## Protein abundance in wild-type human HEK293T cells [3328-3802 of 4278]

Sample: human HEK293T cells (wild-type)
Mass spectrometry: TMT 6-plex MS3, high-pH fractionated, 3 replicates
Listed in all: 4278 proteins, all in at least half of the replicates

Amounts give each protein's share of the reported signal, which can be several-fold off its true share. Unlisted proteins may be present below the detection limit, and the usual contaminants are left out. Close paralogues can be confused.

FNBP1 (Formin-binding protein 1); 27 ppm
DUSP12 (Dual specificity protein phosphatase 12); 27 ppm
NDUFB4 (NADH dehydrogenase [ubiquinone] 1 beta subcomplex subunit 4); 26 ppm
SEC11A (Signal peptidase complex catalytic subunit SEC11A); 26 ppm
HAUS1 (HAUS augmin-like complex subunit 1); 26 ppm
EMC7 (Endoplasmic reticulum membrane protein complex subunit 7); 26 ppm
LUZP1 (Leucine zipper protein 1); 26 ppm
XPO4 (Exportin-4); 26 ppm
MRPL41 (Large ribosomal subunit protein mL41); 26 ppm
GTF3C5 (General transcription factor 3C polypeptide 5); 26 ppm
RDH14 (Retinol dehydrogenase 14); 26 ppm
HTRA2 (Serine protease HTRA2, mitochondrial); 26 ppm
TARBP1 (tRNA (guanosine(18)-2'-O)-methyltransferase TARBP1); 26 ppm
PTPN23 (Tyrosine-protein phosphatase non-receptor type 23); 26 ppm
VIRMA (Protein virilizer homolog); 26 ppm
FDX1 (Adrenodoxin, mitochondrial); 26 ppm
ARFIP2 (Arfaptin-2); 26 ppm
CA8 (Carbonic anhydrase-related protein); 26 ppm
PUS7L (Pseudouridylate synthase PUS7L); 26 ppm
PTGR3 (Prostaglandin reductase 3); 26 ppm
GPX1 (Glutathione peroxidase 1); 26 ppm
MIDEAS (Mitotic deacetylase-associated SANT domain protein); 26 ppm
APP (Amyloid-beta precursor protein); 26 ppm
PDCD2L (Programmed cell death protein 2-like); 26 ppm
DNAJB12 (DnaJ homolog subfamily B member 12); 26 ppm
TPM1 (Tropomyosin alpha-1 chain); 26 ppm
KCTD15 (BTB/POZ domain-containing protein KCTD15); 26 ppm
GSK3B (Glycogen synthase kinase-3 beta); 26 ppm
SLAIN2 (SLAIN motif-containing protein 2); 26 ppm
ZBTB11 (Zinc finger and BTB domain-containing protein 11); 26 ppm
UBE4B (Ubiquitin conjugation factor E4 B); 26 ppm
MCM10 (Protein MCM10 homolog); 25 ppm
MYO1D (Unconventional myosin-Id); 25 ppm
GGA1 (ADP-ribosylation factor-binding protein GGA1); 25 ppm
RNF121 (E3 ubiquitin ligase RNF121); 25 ppm
CDK9 (Cyclin-dependent kinase 9); 25 ppm
VPS72 (Vacuolar protein sorting-associated protein 72 homolog); 25 ppm
MRPL55 (Large ribosomal subunit protein mL55); 25 ppm
CDK12 (Cyclin-dependent kinase 12); 25 ppm
NUDT16 (U8 snoRNA-decapping enzyme); 25 ppm
CD151 (CD151 antigen); 25 ppm
TATDN1 (Deoxyribonuclease TATDN1); 25 ppm
MICU1 (Calcium uptake protein 1, mitochondrial); 25 ppm
RASAL3 (RAS protein activator like-3); 25 ppm
TRIP6 (Thyroid receptor-interacting protein 6); 25 ppm
TAF6 (Transcription initiation factor TFIID subunit 6); 25 ppm
MSTO1 (Protein misato homolog 1); 25 ppm
ZNF404 (Zinc finger protein 404); 25 ppm
UBAC2 (Ubiquitin-associated domain-containing protein 2); 25 ppm
GLRX5 (Glutaredoxin-related protein 5, mitochondrial); 25 ppm
DUSP11 (RNA/RNP complex-1-interacting phosphatase); 25 ppm
ADD2 (Beta-adducin); 25 ppm
MYBL2 (Myb-related protein B); 25 ppm
TBPL1 (TATA box-binding protein-like 1); 25 ppm
TIMM9 (Mitochondrial import inner membrane translocase subunit Tim9); 25 ppm
INCENP (Inner centromere protein); 25 ppm
METTL14 (N(6)-adenosine-methyltransferase non-catalytic subunit METTL14); 25 ppm
ANKRD28 (Serine/threonine-protein phosphatase 6 regulatory ankyrin repeat subunit A); 25 ppm
POP4 (Ribonuclease P protein subunit p29); 25 ppm
CDS2 (Phosphatidate cytidylyltransferase 2); 25 ppm
CD276 (CD276 antigen); 25 ppm
C12orf57 (Protein C10); 25 ppm
TNRC18 (Trinucleotide repeat-containing gene 18 protein); 25 ppm
MRPL14 (Large ribosomal subunit protein uL14m); 25 ppm
GTF2H4 (General transcription factor IIH subunit 4); 25 ppm
RALA (Ras-related protein Ral-A); 25 ppm
OTUD5 (OTU domain-containing protein 5); 25 ppm
EIF4A2 (Eukaryotic initiation factor 4A-II); 25 ppm
VAC14 (Protein VAC14 homolog); 25 ppm
KATNB1 (Katanin p80 WD40 repeat-containing subunit B1); 25 ppm
CIT (Citron Rho-interacting kinase); 25 ppm
PPFIA1 (Liprin-alpha-1); 25 ppm
ARMC8 (Armadillo repeat-containing protein 8); 25 ppm
PDPR (Pyruvate dehydrogenase phosphatase regulatory subunit, mitochondrial); 25 ppm
TPMT (Thiopurine S-methyltransferase); 25 ppm
MTERF4 (Transcription termination factor 4, mitochondrial); 25 ppm
DAPK3 (Death-associated protein kinase 3); 25 ppm
CHMP4A (Charged multivesicular body protein 4a); 25 ppm
TXN2 (Thioredoxin, mitochondrial); 25 ppm
ARHGEF1 (Rho guanine nucleotide exchange factor 1); 25 ppm
RAPGEF6 (Rap guanine nucleotide exchange factor 6); 25 ppm
HMCES (Abasic site processing protein HMCES); 25 ppm
SLC1A3 (Excitatory amino acid transporter 1); 24 ppm
COMMD1 (COMM domain-containing protein 1); 24 ppm
RPP14 (Ribonuclease P protein subunit p14); 24 ppm
MYO1E (Unconventional myosin-Ie); 24 ppm
NHEJ1 (Non-homologous end-joining factor 1); 24 ppm
BRI3BP (BRI3-binding protein); 24 ppm
ERCC6 (DNA excision repair protein ERCC-6); 24 ppm
LAMB1 (Laminin subunit beta-1); 24 ppm
TBC1D9B (TBC1 domain family member 9B); 24 ppm
NME7 (Nucleoside diphosphate kinase homolog 7); 24 ppm
DLG1 (Disks large homolog 1); 24 ppm
HAUS3 (HAUS augmin-like complex subunit 3); 24 ppm
CHP1 (Calcineurin B homologous protein 1); 24 ppm
ZCCHC3 (Zinc finger CCHC domain-containing protein 3); 24 ppm
RPE (Ribulose-phosphate 3-epimerase); 24 ppm
PLEKHA5 (Pleckstrin homology domain-containing family A member 5); 24 ppm
KIF14 (Kinesin-like protein KIF14); 24 ppm
LMF2 (Lipase maturation factor 2); 24 ppm
SMARCB1 (SWI/SNF-related matrix-associated actin-dependent regulator of chromatin subfamily B member 1); 24 ppm
PRPF38A (Pre-mRNA-splicing factor 38A); 24 ppm
ABCC1 (Multidrug resistance-associated protein 1); 24 ppm
SH3GLB2 (Endophilin-B2); 24 ppm
STAM (Signal transducing adapter molecule 1); 24 ppm
COG1 (Conserved oligomeric Golgi complex subunit 1); 24 ppm
NOP10 (H/ACA ribonucleoprotein complex subunit 3); 24 ppm
SUN1 (SUN domain-containing protein 1); 24 ppm
NEDD4L (E3 ubiquitin-protein ligase NEDD4-like); 24 ppm
POLR1C (DNA-directed RNA polymerases I and III subunit RPAC1); 24 ppm
GTF2B (Transcription initiation factor IIB); 24 ppm
PPP4R1 (Serine/threonine-protein phosphatase 4 regulatory subunit 1); 24 ppm
ZNRD2 (Protein ZNRD2); 23 ppm
CCDC134 (Coiled-coil domain-containing protein 134); 23 ppm
INTS4 (Integrator complex subunit 4); 23 ppm
RAB5B (Ras-related protein Rab-5B); 23 ppm
CRELD2 (Protein disulfide isomerase CRELD2); 23 ppm
MELK (Maternal embryonic leucine zipper kinase); 23 ppm
SEPTIN3 (Neuronal-specific septin-3); 23 ppm
HMG20B (SWI/SNF-related matrix-associated actin-dependent regulator of chromatin subfamily E member 1-related); 23 ppm
CHM (Rab proteins geranylgeranyltransferase component A 1); 23 ppm
SKA2 (Spindle and kinetochore-associated protein 2); 23 ppm
NUBPL (Iron-sulfur cluster transfer protein NUBPL); 23 ppm
GMDS (GDP-mannose 4,6 dehydratase); 23 ppm
COASY (Bifunctional coenzyme A synthase); 23 ppm
GSN (Gelsolin); 23 ppm
FNTA (Protein farnesyltransferase/geranylgeranyltransferase type-1 subunit alpha); 23 ppm
TSPYL1 (Testis-specific Y-encoded-like protein 1); 23 ppm
SGTB (Small glutamine-rich tetratricopeptide repeat-containing protein beta); 23 ppm
SDF2L1 (Stromal cell-derived factor 2-like protein 1); 23 ppm
SNX18 (Sorting nexin-18); 23 ppm
TM9SF2 (Transmembrane 9 superfamily member 2); 23 ppm
ODR4 (Protein odr-4 homolog); 23 ppm
ARPC1B (Actin-related protein 2/3 complex subunit 1B); 23 ppm
SRA1 (Steroid receptor RNA activator 1); 23 ppm
STXBP1 (Syntaxin-binding protein 1); 23 ppm
UTP15 (U3 small nucleolar RNA-associated protein 15 homolog); 23 ppm
NDUFA3 (NADH dehydrogenase [ubiquinone] 1 alpha subcomplex subunit 3); 23 ppm
PIGU (GPI-anchor transamidase component PIGU); 23 ppm
EFNB1 (Ephrin-B1); 23 ppm
CCNK (Cyclin-K); 23 ppm
GNB4 (Guanine nucleotide-binding protein subunit beta-4); 23 ppm
PRKRIP1 (PRKR-interacting protein 1); 23 ppm
C1orf198 (Uncharacterized protein C1orf198); 23 ppm
NME3 (Nucleoside diphosphate kinase 3); 23 ppm
PRRC2B (Protein PRRC2B); 22 ppm
SPRYD7 (SPRY domain-containing protein 7); 22 ppm
PCID2 (PCI domain-containing protein 2); 22 ppm
PCCB (Propionyl-CoA carboxylase beta chain, mitochondrial); 22 ppm
APBB1 (Amyloid beta precursor protein binding family B member 1); 22 ppm
ATXN3 (Ataxin-3); 22 ppm
WASH6P (WAS protein family homolog 6); 22 ppm
ACTR10 (Actin-related protein 10); 22 ppm
NT5C3B (7-methylguanosine phosphate-specific 5'-nucleotidase); 22 ppm
MED14 (Mediator of RNA polymerase II transcription subunit 14); 22 ppm
HEXA (Beta-hexosaminidase subunit alpha); 22 ppm
CCDC88A (Girdin); 22 ppm
ANXA11 (Annexin A11); 22 ppm
UROD (Uroporphyrinogen decarboxylase); 22 ppm
NEK7 (Serine/threonine-protein kinase Nek7); 22 ppm
COQ9 (Ubiquinone biosynthesis protein COQ9, mitochondrial); 22 ppm
VPS39 (Vam6/Vps39-like protein); 22 ppm
FLAD1 (FAD synthase); 22 ppm
ARV1 (Protein ARV1); 22 ppm
FOCAD (Focadhesin); 22 ppm
PRTFDC1 (Phosphoribosyltransferase domain-containing protein 1); 22 ppm
ZNF226 (Zinc finger protein 226); 22 ppm
CAP2 (Adenylyl cyclase-associated protein 2); 22 ppm
FAM133B (Protein FAM133B); 22 ppm
ARFIP1 (Arfaptin-1); 22 ppm
YTHDF1 (YTH domain-containing family protein 1); 22 ppm
SHMT1 (Serine hydroxymethyltransferase, cytosolic); 22 ppm
ISYNA1 (Inositol-3-phosphate synthase 1); 22 ppm
GCDH (Glutaryl-CoA dehydrogenase, mitochondrial); 22 ppm
NADK (NAD kinase); 22 ppm
ACP6 (Lysophosphatidic acid phosphatase type 6); 22 ppm
ISY1 (Pre-mRNA-splicing factor ISY1 homolog); 22 ppm
STX4 (Syntaxin-4); 22 ppm
KIF21A (Kinesin-like protein KIF21A); 22 ppm
PHC2 (Polyhomeotic-like protein 2); 22 ppm
RABGEF1 (Rab5 GDP/GTP exchange factor); 22 ppm
PPIC (Peptidyl-prolyl cis-trans isomerase C); 22 ppm
UBE2Z (Ubiquitin-conjugating enzyme E2 Z); 22 ppm
PHKA1 (Phosphorylase b kinase regulatory subunit alpha, skeletal muscle isoform); 22 ppm
HERC2 (E3 ubiquitin-protein ligase HERC2); 22 ppm
RGS10 (Regulator of G-protein signaling 10); 22 ppm
CTSA (Lysosomal protective protein); 22 ppm
NPC1 (NPC intracellular cholesterol transporter 1); 22 ppm
INTS2 (Integrator complex subunit 2); 22 ppm
MED27 (Mediator of RNA polymerase II transcription subunit 27); 21 ppm
NFKB1 (Nuclear factor NF-kappa-B p105 subunit); 21 ppm
COQ5 (2-methoxy-6-polyprenyl-1,4-benzoquinol methylase, mitochondrial); 21 ppm
KIF20B (Kinesin-like protein KIF20B); 21 ppm
HSDL1 (Inactive hydroxysteroid dehydrogenase-like protein 1); 21 ppm
THEM6 (Protein THEM6); 21 ppm
AAGAB (Alpha- and gamma-adaptin-binding protein p34); 21 ppm
MTX1 (Metaxin-1); 21 ppm
RBBP9 (Serine hydrolase RBBP9); 21 ppm
RUSF1 (RUS family member 1); 21 ppm
FNBP4 (Formin-binding protein 4); 21 ppm
TOP3B (DNA topoisomerase 3-beta-1); 21 ppm
STK10 (Serine/threonine-protein kinase 10); 21 ppm
MYH14 (Myosin-14); 21 ppm
SENP1 (Sentrin-specific protease 1); 21 ppm
TNIK (TRAF2 and NCK-interacting protein kinase); 21 ppm
OXSM (3-oxoacyl-[acyl-carrier-protein] synthase, mitochondrial); 21 ppm
SLC38A10 (Solute carrier family 38 member 10); 21 ppm
NUDCD2 (NudC domain-containing protein 2); 21 ppm
HPF1 (Histone PARylation factor 1); 21 ppm
WDR89 (WD repeat-containing protein 89); 21 ppm
NCOA6 (Nuclear receptor coactivator 6); 21 ppm
ZNF830 (Zinc finger protein 830); 21 ppm
COG3 (Conserved oligomeric Golgi complex subunit 3); 21 ppm
CUL4A (Cullin-4A); 21 ppm
EHBP1 (EH domain-binding protein 1); 21 ppm
FOXC1 (Forkhead box protein C1); 21 ppm
MAP2K4 (Dual specificity mitogen-activated protein kinase kinase 4); 21 ppm
CDC6 (Cell division control protein 6 homolog); 21 ppm
MRPS26 (Small ribosomal subunit protein mS26); 21 ppm
UBE3C (Ubiquitin-protein ligase E3C); 21 ppm
SSU72 (RNA polymerase II subunit A C-terminal domain phosphatase SSU72); 21 ppm
PPM1B (Protein phosphatase 1B); 21 ppm
TPRKB (EKC/KEOPS complex subunit TPRKB); 21 ppm
MAEA (E3 ubiquitin-protein transferase MAEA); 21 ppm
WDR74 (WD repeat-containing protein 74); 21 ppm
TSPAN6 (Tetraspanin-6); 20 ppm
TIPIN (TIMELESS-interacting protein); 20 ppm
MECP2 (Methyl-CpG-binding protein 2); 20 ppm
SLC6A15 (Sodium-dependent neutral amino acid transporter B(0)AT2); 20 ppm
IBA57 (Iron-sulfur cluster assembly factor IBA57, mitochondrial); 20 ppm
GMNN (Geminin); 20 ppm
CLN5 (Bis(monoacylglycero)phosphate synthase CLN5); 20 ppm
POP7 (Ribonuclease P protein subunit p20); 20 ppm
KCTD3 (BTB/POZ domain-containing protein KCTD3); 20 ppm
PEX3 (Peroxisomal biogenesis factor 3); 20 ppm
PRUNE1 (Exopolyphosphatase PRUNE1); 20 ppm
CD9 (CD9 antigen); 20 ppm
NAA30 (N-alpha-acetyltransferase 30); 20 ppm
HMGXB4 (HMG domain-containing protein 4); 20 ppm
USP16 (Ubiquitin carboxyl-terminal hydrolase 16); 20 ppm
PPP4R3B (Serine/threonine-protein phosphatase 4 regulatory subunit 3B); 20 ppm
IMP4 (U3 small nucleolar ribonucleoprotein protein IMP4); 20 ppm
USP13 (Ubiquitin carboxyl-terminal hydrolase 13); 20 ppm
DPY30 (Protein dpy-30 homolog); 20 ppm
CDCA3 (Cell division cycle-associated protein 3); 20 ppm
PARL (Presenilin-associated rhomboid-like protein, mitochondrial); 20 ppm
DICER1 (Endoribonuclease Dicer); 20 ppm
NRGN (Neurogranin); 20 ppm
TTC27 (Tetratricopeptide repeat protein 27); 20 ppm
PI4K2A (Phosphatidylinositol 4-kinase type 2-alpha); 20 ppm
SBF1 (Myotubularin-related protein 5); 20 ppm
USP11 (Ubiquitin carboxyl-terminal hydrolase 11); 20 ppm
CAMK2G (Calcium/calmodulin-dependent protein kinase type II subunit gamma); 20 ppm
EXOC3 (Exocyst complex component 3); 20 ppm
POLR3G (DNA-directed RNA polymerase III subunit RPC7); 20 ppm
ZNF132 (Zinc finger protein 132); 20 ppm
TTC5 (Tetratricopeptide repeat protein 5); 20 ppm
SCO2 (Protein SCO2 homolog, mitochondrial); 20 ppm
NDUFS5 (NADH dehydrogenase [ubiquinone] iron-sulfur protein 5); 20 ppm
BORCS7 (BLOC-1-related complex subunit 7); 20 ppm
KIF5C (Kinesin heavy chain isoform 5C); 20 ppm
CITED1 (Cbp/p300-interacting transactivator 1); 20 ppm
DCAF8 (DDB1- and CUL4-associated factor 8); 20 ppm
TASOR2 (Protein TASOR 2); 20 ppm
UTP14C (U3 small nucleolar RNA-associated protein 14 homolog C); 20 ppm
PPP1R9B (Neurabin-2); 20 ppm
TM9SF4 (Transmembrane 9 superfamily member 4); 20 ppm
AAR2 (Protein AAR2 homolog); 20 ppm
APPL1 (DCC-interacting protein 13-alpha); 20 ppm
TMX4 (Thioredoxin-related transmembrane protein 4); 20 ppm
SATB2 (DNA-binding protein SATB2); 20 ppm
AMD1 (S-adenosylmethionine decarboxylase proenzyme); 20 ppm
MSI1 (RNA-binding protein Musashi homolog 1); 20 ppm
TRIO (Triple functional domain protein); 20 ppm
SLC25A12 (Electrogenic aspartate/glutamate antiporter SLC25A12, mitochondrial); 20 ppm
CEP55 (Centrosomal protein of 55 kDa); 19 ppm
SARS2 (Serine--tRNA ligase, mitochondrial); 19 ppm
NUP42 (Nucleoporin NUP42); 19 ppm
MASTL (Serine/threonine-protein kinase greatwall); 19 ppm
SPG21 (Maspardin); 19 ppm
PLEKHO1 (Pleckstrin homology domain-containing family O member 1); 19 ppm
CACUL1 (CDK2-associated and cullin domain-containing protein 1); 19 ppm
ELMO2 (Engulfment and cell motility protein 2); 19 ppm
CD99 (CD99 antigen); 19 ppm
TMT1B (Thiol S-methyltransferase TMT1B); 19 ppm
FADD (FAS-associated death domain protein); 19 ppm
ARHGEF2 (Rho guanine nucleotide exchange factor 2); 19 ppm
SHQ1 (Protein SHQ1 homolog); 19 ppm
PPCS (Phosphopantothenate--cysteine ligase); 19 ppm
DHRS7 (Dehydrogenase/reductase SDR family member 7); 19 ppm
ALDH4A1 (Delta-1-pyrroline-5-carboxylate dehydrogenase, mitochondrial); 19 ppm
MRPS34 (Small ribosomal subunit protein mS34); 19 ppm
UBE2D1 (Ubiquitin-conjugating enzyme E2 D1); 19 ppm
ARHGAP21 (Rho GTPase-activating protein 21); 19 ppm
MYL6B (Myosin light chain 6B); 19 ppm
DPM1 (Dolichol-phosphate mannosyltransferase subunit 1); 19 ppm
IAH1 (Isoamyl acetate-hydrolyzing esterase 1 homolog); 19 ppm
WLS (Protein wntless homolog); 19 ppm
ERCC2 (General transcription and DNA repair factor IIH helicase subunit XPD); 19 ppm
SS18 (Protein SSXT); 19 ppm
GIT1 (ARF GTPase-activating protein GIT1); 19 ppm
PTDSS1 (Phosphatidylserine synthase 1); 19 ppm
ZNF112 (Zinc finger protein 112); 19 ppm
DNTTIP1 (Deoxynucleotidyltransferase terminal-interacting protein 1); 19 ppm
MFN2 (Mitofusin-2); 19 ppm
WIPF2 (WAS/WASL-interacting protein family member 2); 18 ppm
KIF21B (Kinesin-like protein KIF21B); 18 ppm
CBX1 (Chromobox protein homolog 1); 18 ppm
POLR1F (DNA-directed RNA polymerase I subunit RPA43); 18 ppm
MED28 (Mediator of RNA polymerase II transcription subunit 28); 18 ppm
ECD (Protein ecdysoneless homolog); 18 ppm
AGFG2 (Arf-GAP domain and FG repeat-containing protein 2); 18 ppm
ARPP19 (cAMP-regulated phosphoprotein 19); 18 ppm
LGALSL (Galectin-related protein); 18 ppm
KIAA1191 (Putative monooxygenase p33MONOX); 18 ppm
TAF6L (TAF6-like RNA polymerase II p300/CBP-associated factor-associated factor 65 kDa subunit 6L); 18 ppm
ZNHIT2 (Zinc finger HIT domain-containing protein 2); 18 ppm
MPDZ (Multiple PDZ domain protein); 18 ppm
TONSL (Tonsoku-like protein); 18 ppm
CTDSPL2 (CTD small phosphatase-like protein 2); 18 ppm
ZCCHC17 (Zinc finger CCHC domain-containing protein 17); 18 ppm
OGFR (Opioid growth factor receptor); 18 ppm
OGDHL (2-oxoglutarate dehydrogenase-like, mitochondrial); 18 ppm
CPSF4 (Cleavage and polyadenylation specificity factor subunit 4); 18 ppm
IVNS1ABP (Influenza virus NS1A-binding protein); 18 ppm
NT5C (5'(3')-deoxyribonucleotidase, cytosolic type); 18 ppm
HDDC3 (Guanosine-3',5'-bis(diphosphate) 3'-pyrophosphohydrolase MESH1); 18 ppm
ABRACL (Costars family protein ABRACL); 18 ppm
DYNLT1 (Dynein light chain Tctex-type 1); 18 ppm
PDXK (Pyridoxal kinase); 18 ppm
PJA2 (E3 ubiquitin-protein ligase Praja-2); 18 ppm
SH3BGRL3 (SH3 domain-binding glutamic acid-rich-like protein 3); 18 ppm
TRAPPC11 (Trafficking protein particle complex subunit 11); 18 ppm
METTL2B (tRNA N(3)-cytidine methyltransferase METTL2B); 18 ppm
ARK2N (Protein ARK2N); 18 ppm
NOL12 (Nucleolar protein 12); 18 ppm
LYPLAL1 (Lysophospholipase-like protein 1); 18 ppm
ZC3HC1 (Zinc finger C3HC-type protein 1); 18 ppm
POLE4 (DNA polymerase epsilon subunit 4); 18 ppm
HOOK1 (Protein Hook homolog 1); 17 ppm
AS3MT (Arsenite methyltransferase); 17 ppm
IGF1R (Insulin-like growth factor 1 receptor); 17 ppm
GNAT3 (Guanine nucleotide-binding protein G(t) subunit alpha-3); 17 ppm
TACC1 (Transforming acidic coiled-coil-containing protein 1); 17 ppm
DTNBP1 (Dysbindin); 17 ppm
RTN4IP1 (NAD(P)H oxidoreductase RTN4IP1, mitochondrial); 17 ppm
CBFB (Core-binding factor subunit beta); 17 ppm
JPH1 (Junctophilin-1); 17 ppm
ASCC1 (Activating signal cointegrator 1 complex subunit 1); 17 ppm
PTPN13 (Tyrosine-protein phosphatase non-receptor type 13); 17 ppm
CHD2 (Chromodomain-helicase-DNA-binding protein 2); 17 ppm
TDRKH (Tudor and KH domain-containing protein); 17 ppm
TANGO6 (Transport and Golgi organization protein 6 homolog); 17 ppm
XRCC3 (DNA repair protein XRCC3); 17 ppm
SPTBN2 (Spectrin beta chain, non-erythrocytic 2); 17 ppm
RAB13 (Ras-related protein Rab-13); 17 ppm
HSPB1 (Heat shock protein beta-1); 17 ppm
RBM45 (RNA-binding protein 45); 17 ppm
RAPH1 (Ras-associated and pleckstrin homology domains-containing protein 1); 17 ppm
NAA20 (N-alpha-acetyltransferase 20); 17 ppm
SMARCA2 (SWI/SNF-related matrix-associated actin-dependent regulator of chromatin subfamily A member 2); 17 ppm
EPN1 (Epsin-1); 17 ppm
PLOD1 (Procollagen-lysine,2-oxoglutarate 5-dioxygenase 1); 17 ppm
LAMTOR3 (Ragulator complex protein LAMTOR3); 17 ppm
CCDC50 (Coiled-coil domain-containing protein 50); 17 ppm
TRMT1 (tRNA (guanine(26)-N(2))-dimethyltransferase); 17 ppm
CDK2AP1 (Cyclin-dependent kinase 2-associated protein 1); 17 ppm
JAGN1 (Protein jagunal homolog 1); 17 ppm
RNASEH2C (Ribonuclease H2 subunit C); 17 ppm
BID (BH3-interacting domain death agonist); 17 ppm
POU2F1 (POU domain, class 2, transcription factor 1); 17 ppm
FHOD1 (FH1/FH2 domain-containing protein 1); 17 ppm
SZRD1 (SUZ RNA-binding domain-containing); 17 ppm
TMEM131 (Transmembrane protein 131); 17 ppm
CCNL2 (Cyclin-L2); 17 ppm
DNAH10 (Dynein axonemal heavy chain 10); 17 ppm
STK25 (Serine/threonine-protein kinase 25); 17 ppm
RNF181 (E3 ubiquitin-protein ligase RNF181); 17 ppm
ITSN1 (Intersectin-1); 17 ppm
SCAMP2 (Secretory carrier-associated membrane protein 2); 17 ppm
RFT1 (Man(5)GlcNAc(2)-PP-dolichol translocation protein RFT1); 17 ppm
MTARC2 (Mitochondrial amidoxime reducing component 2); 17 ppm
CACNA2D1 (Voltage-dependent calcium channel subunit alpha-2/delta-1); 17 ppm
DNM1 (Dynamin-1); 16 ppm
XPC (DNA repair protein complementing XP-C cells); 16 ppm
TDRD3 (Tudor domain-containing protein 3); 16 ppm
TKFC (Triokinase/FMN cyclase); 16 ppm
PNMA8A (Paraneoplastic antigen-like protein 8A); 16 ppm
TFAP4 (Transcription factor AP-4); 16 ppm
BMP2K (BMP-2-inducible protein kinase); 16 ppm
SLC39A14 (Metal cation symporter ZIP14); 16 ppm
CDC42BPA (Serine/threonine-protein kinase MRCK alpha); 16 ppm
ENDOG (Endonuclease G, mitochondrial); 16 ppm
ZNF777 (Zinc finger protein 777); 16 ppm
TACO1 (Translational activator of cytochrome c oxidase 1); 16 ppm
COPS7B (COP9 signalosome complex subunit 7b); 16 ppm
ARHGAP12 (Rho GTPase-activating protein 12); 16 ppm
METTL16 (RNA N(6)-adenosine-methyltransferase METTL16); 16 ppm
SMAD2 (Mothers against decapentaplegic homolog 2); 16 ppm
SQSTM1 (Sequestosome-1); 16 ppm
GPN1 (GPN-loop GTPase 1); 16 ppm
CARNMT1 (Carnosine N-methyltransferase); 16 ppm
HEXIM1 (Protein HEXIM1); 16 ppm
CARMIL2 (Capping protein, Arp2/3 and myosin-I linker protein 2); 16 ppm
AGO2 (Protein argonaute-2); 16 ppm
NAA16 (N-alpha-acetyltransferase 16, NatA auxiliary subunit); 16 ppm
SKA3 (Spindle and kinetochore-associated protein 3); 16 ppm
VTI1B (Vesicle transport through interaction with t-SNAREs homolog 1B); 16 ppm
PACSIN1 (Protein kinase C and casein kinase substrate in neurons protein 1); 16 ppm
URI1 (Unconventional prefoldin RPB5 interactor 1); 16 ppm
ICMT (Protein-S-isoprenylcysteine O-methyltransferase); 16 ppm
CAMSAP1 (Calmodulin-regulated spectrin-associated protein 1); 16 ppm
CKS1B (Cyclin-dependent kinases regulatory subunit 1); 16 ppm
C5orf24 (UPF0461 protein C5orf24); 16 ppm
ZFAND6 (AN1-type zinc finger protein 6); 16 ppm
YEATS2 (YEATS domain-containing protein 2); 16 ppm
MTA3 (Metastasis-associated protein MTA3); 16 ppm
GUF1 (Translation factor GUF1, mitochondrial); 16 ppm
FBXO22 (F-box only protein 22); 16 ppm
DUSP9 (Dual specificity protein phosphatase 9); 16 ppm
SEL1L (Protein sel-1 homolog 1); 16 ppm
CSTF2T (Cleavage stimulation factor subunit 2 tau variant); 16 ppm
NAGLU (Alpha-N-acetylglucosaminidase); 16 ppm
NSRP1 (Nuclear speckle splicing regulatory protein 1); 16 ppm
TAF10 (Transcription initiation factor TFIID subunit 10); 16 ppm
ADAM17 (Disintegrin and metalloproteinase domain-containing protein 17); 16 ppm
STRN (Striatin); 16 ppm
L2HGDH (L-2-hydroxyglutarate dehydrogenase, mitochondrial); 16 ppm
MAP2K7 (Dual specificity mitogen-activated protein kinase kinase 7); 16 ppm
ZNF48 (Zinc finger protein 48); 16 ppm
PAPSS2 (Bifunctional 3'-phosphoadenosine 5'-phosphosulfate synthase 2); 16 ppm
KIF1B (Kinesin-like protein KIF1B); 16 ppm
ACAP2 (Arf-GAP with coiled-coil, ANK repeat and PH domain-containing protein 2); 16 ppm
VCPIP1 (Deubiquitinating protein VCPIP1); 16 ppm
FAM91A1 (Protein FAM91A1); 15 ppm
CHRAC1 (Chromatin accessibility complex protein 1); 15 ppm
AP2S1 (AP-2 complex subunit sigma); 15 ppm
BRAF (Serine/threonine-protein kinase B-raf); 15 ppm
EMC3 (ER membrane protein complex subunit 3); 15 ppm
ATG5 (Autophagy protein 5); 15 ppm
ALG1 (Chitobiosyldiphosphodolichol beta-mannosyltransferase); 15 ppm
SIRT5 (NAD-dependent protein deacylase sirtuin-5, mitochondrial); 15 ppm
WNK2 (Serine/threonine-protein kinase WNK2); 15 ppm
ANKRD54 (Ankyrin repeat domain-containing protein 54); 15 ppm
ERCC3 (General transcription and DNA repair factor IIH helicase/translocase subunit XPB); 15 ppm
MRTFB (Myocardin-related transcription factor B); 15 ppm
RETREG3 (Reticulophagy regulator 3); 15 ppm
DYNC2I2 (Cytoplasmic dynein 2 intermediate chain 2); 15 ppm
EAPP (E2F-associated phosphoprotein); 15 ppm
MIOS (GATOR2 complex protein MIOS); 15 ppm
MRPL34 (Large ribosomal subunit protein bL34m); 15 ppm
TMED3 (Transmembrane emp24 domain-containing protein 3); 15 ppm
MIEN1 (Migration and invasion enhancer 1); 15 ppm
TOLLIP (Toll-interacting protein); 15 ppm
MVK (Mevalonate kinase); 15 ppm
CCDC85C (Coiled-coil domain-containing protein 85C); 15 ppm
KNSTRN (Small kinetochore-associated protein); 15 ppm
TARBP2 (RISC-loading complex subunit TARBP2); 15 ppm
BBX (HMG box transcription factor BBX); 15 ppm
RING1 (E3 ubiquitin-protein ligase RING1); 15 ppm
RMDN3 (Regulator of microtubule dynamics protein 3); 15 ppm
CASP9 (Caspase-9); 15 ppm
GOLPH3 (Golgi phosphoprotein 3); 15 ppm
FAM120B (Constitutive coactivator of peroxisome proliferator-activated receptor gamma); 15 ppm
UBE2R2 (Ubiquitin-conjugating enzyme E2 R2); 15 ppm
NUDT12 (NAD-capped RNA hydrolase NUDT12); 15 ppm
RNF14 (E3 ubiquitin-protein ligase RNF14); 15 ppm
KIF1A (Kinesin-like protein KIF1A); 15 ppm
KCT2 (Keratinocyte-associated transmembrane protein 2); 15 ppm
GALNT1 (Polypeptide N-acetylgalactosaminyltransferase 1); 15 ppm
C5orf22 (UPF0489 protein C5orf22); 15 ppm
TRAPPC5 (Trafficking protein particle complex subunit 5); 15 ppm
GPC4 (Glypican-4); 15 ppm
ACTR1B (Beta-centractin); 15 ppm
SGF29 (SAGA-associated factor 29); 15 ppm